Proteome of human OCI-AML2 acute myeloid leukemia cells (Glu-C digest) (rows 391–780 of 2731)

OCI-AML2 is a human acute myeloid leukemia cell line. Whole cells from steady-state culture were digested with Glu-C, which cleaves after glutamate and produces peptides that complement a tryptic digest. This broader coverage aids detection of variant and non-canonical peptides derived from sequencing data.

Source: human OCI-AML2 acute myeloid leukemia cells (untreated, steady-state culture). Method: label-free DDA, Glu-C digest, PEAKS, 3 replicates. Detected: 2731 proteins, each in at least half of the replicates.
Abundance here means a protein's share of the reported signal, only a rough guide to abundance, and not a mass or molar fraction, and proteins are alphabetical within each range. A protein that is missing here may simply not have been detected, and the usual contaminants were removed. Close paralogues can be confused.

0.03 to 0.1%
ACO2
ACTBL2
ADGRE5
ADH5
ADK
ADRM1
ADSS2
AGPS
AHCY
AIMP2
AKR7A2
APEX1
ASS1
ATIC
ATP2A2
ATP5ME
ATXN10
BANF1
BCLAF1
CCT3
CDKN2AIP
CHCHD3
CHCHD4
COMT
COPZ1
CTSC
DAZAP1
DEK
DNPH1
ECH1
EEA1
EFTUD2
EIF3F
EIF4A3
EIF4EBP1
ELAVL1
FBL
FKBP3
GAPVD1
GAR1
GART
GATD3
GLRX3
GRPEL1
H1-1
HADH
HADHB
HDHD5
HNRNPAB
HNRNPD
HYPK
LMAN1
LMNB2
MAGOH
MAP2K1
MAP4
MARS1
MTDH
NHP2
NME1
NOP2
NUDT5
OXCT1
PA2G4
PAICS
PDCD11
PDCD6IP
PDHA1
PDS5A
PLCG2
POLE3
PPA1
PPT1
PSIP1
PSMA2
PSMB4
PSMC4
PSMD11
PSMD3
PSMD6
PTK2B
PYGL
RAB44
RAB5C
RAB7A
RAC1
RANGAP1
RBM12
RBM3
RCSD1
RHOA
RILPL2
RPL10
RPL13A
RPL22L1
RPL35
RPL38
RPL5
RPL7
RPL8
RPS27
SAP18
SATB1
SH3BGRL
SH3KBP1
SKP1
SLC1A5
SMARCA5
SMC1A
SMC2
SQOR
SRP14
SRPRB
SRSF9
STK10
SUN2
SYK
TAF15
TOP1
TRIM26
TTC1
TUBB
U2AF1
U2AF2
UBQLN1
UQCRC1
USO1
USP10
VBP1
VDAC3
WBP11
WDR1
XPO1
XPO7
YWHAG
YWHAZ

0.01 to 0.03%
ACAA2
ACAP2
ACAT2
ACSL4
ACTN4
ACTR2
ADSL
AIFM1
AIMP1
AIP
AKAP8
ANXA11
ANXA5
APEH
APPL1
APRT
ARHGAP1
ARHGEF6
ATP2B4
ATP5PO
ATP6V0D1
ATP6V1G1
AZU1
BAG6
BCL2L13
BROX
BYSL
C11orf98
CAPZA1
CBFB
CBX3
CCAR1
CCDC47
CD99
CDC37
CDC5L
CDC73
CGREF1
CHMP4B
CHMP5
CLIC4
CLTA
CLTB
CLUH
CMPK1
COPE
COX17
CPSF6
CSTB
CTCF
CTSD
CYB5B
CZIB
DBI
DCTN2
DDX18
DDX3X
DDX42
DDX46
DDX6
DECR1
DLAT
DNAJA1
DNAJA2
DOCK2
EBNA1BP2
EDC4
EIF2A
EIF3C
EIF3L
EIF4A2
EIF5
ERLIN1
ERLIN2
ERO1A
EXOSC10
FH
FKBP1A
FKBP5
FLOT2
FTSJ3
GALK1
GCN1
GCSH
GFM1
GGCT
GLUD1
GMFG
GNL3
GOT2
GPX1
GRK2
GRSF1
GSR
GSS
GSTK1
HARS1
HEXIM1
HINT1
HMGB2
HMGN1
HNRNPH2
HNRNPH3
HSPA1A
HSPA4L
HTATSF1
IDH3B
IGF2R
ILKAP
IMPA1
IMPDH1
IPO5
ITPA
KDM3B
KRI1
LARP4B
LASP1
LSM2
LUC7L3
MAPRE1
MARCKS
MARCKSL1
MAT2A
MCCC1
MCFD2
MCM5
MCMBP
MDC1
MDN1
ME2
MEF2D
METAP1
MICAL1
MIDEAS
MTCH2
MTREX
MYBBP1A
MYL6
NCBP1
NDRG1
NDUFS1
NDUFS8
NLN
NOL6
NOP58
NUP155
NUP210
NUP62
OTULIN
PAPSS1
PCK2
PCNP
PDCD10
PDHB
PDLIM1
PEX19
PFDN4
PFDN5
PFDN6
PGAM1
PLAA
POLR1G
POLR2A
PPAN
PPID
PPP1CC
PRDX4
PRKCI
PRP4K
PRPSAP2
PSAP
PSAT1
PSMD12
PSPC1
PYCR2
QARS1
QRICH1
QSER1
RAB14
RABGAP1L
RANBP2
RBM25
RBM39
RFC2
RFC3
RFC4
RIF1
RPL13
RPL19
RPL27A
RPL30
RPS26
RPS27L
RRBP1
RRP7A
RRS1
RSL1D1
RTCB
RUVBL1
SAR1A
SDHB
SEPTIN6
SETD3
SF3A3
SLC25A3
SLTM
SMARCA4
SMARCC1
SMCHD1
SMNDC1
SMS
SNRPD3
SNW1
SPART
SPI1
SRGN
SRI
SRP9
SRSF5
STING1
STX7
SUB1
SUCLG1
TBRG4
TCEA1
TCERG1
THUMPD1
TIPRL
TMED10
TMOD3
TMPO
TOMM20
TOP2A
TPP2
TRIM25
TTLL12
TUBA1C
TXNDC12
TXNL1
U2SURP
UBE2D2
UBE2I
UBE2M
UFL1
UGP2
UPF1
UQCRB
USP14
VCL
VCPIP1
WDR12
YY1
ZC3H11A
ZNF638